# Pseudomonas putida apt Adenine phosphoribosyltransferase

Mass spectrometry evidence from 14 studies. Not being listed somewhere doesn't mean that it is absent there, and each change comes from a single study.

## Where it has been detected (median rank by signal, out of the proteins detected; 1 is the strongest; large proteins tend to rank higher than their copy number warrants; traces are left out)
- cultured cells	rank 1100 of 2100 (14 studies, middle half 980 to 1300)

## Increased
- Pseudomonas putida KT2440 strain HGL0496 cultured in M9 glucose medium | isoprenol vs no isoprenol | 1.8-fold (n=3)
- Pseudomonas putida KT2440 CRISPRi strains engineered for isoprenol production | CRISPRi PP_0812+PP_0813 vs control strain | 1.6-fold (n=3)

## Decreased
- Pseudomonas putida KT2440 cells | 50 uM PQQ vs DMSO, start-phase culture | 1.8-fold (n=4)